**GFM1 (Elongation factor G, mitochondrial), Chlorocebus sabaeus**

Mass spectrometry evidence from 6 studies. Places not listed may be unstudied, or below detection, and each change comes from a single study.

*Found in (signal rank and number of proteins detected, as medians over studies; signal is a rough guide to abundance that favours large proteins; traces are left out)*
- COS-7 cells; rank 810 of 7900 (1 study)
- Vero E6 cells (Chlorocebus sabaeus with Severe acute respiratory syndrome coronavirus 2); rank 690 of 4300 (5 studies, 280 to 1600)
- Vero E6 cells; rank 1300 of 5100 (2 studies, 290 to 2300)